# CTHT_0013150 RRM domain-containing protein, Chaetomium thermophilum [G0S1C9]

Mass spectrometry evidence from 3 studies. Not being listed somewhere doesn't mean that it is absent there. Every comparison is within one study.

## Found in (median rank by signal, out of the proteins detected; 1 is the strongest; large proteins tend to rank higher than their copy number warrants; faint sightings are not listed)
  cultured cells — no. 2100 of 5000 (1 study)
  mycelium — no. 2200 of 3700 (1 study)

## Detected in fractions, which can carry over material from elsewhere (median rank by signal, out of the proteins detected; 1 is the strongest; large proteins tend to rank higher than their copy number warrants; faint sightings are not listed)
  cultured cells, high-molecular-weight SEC fractions — no. 720 of 3000 (1 study)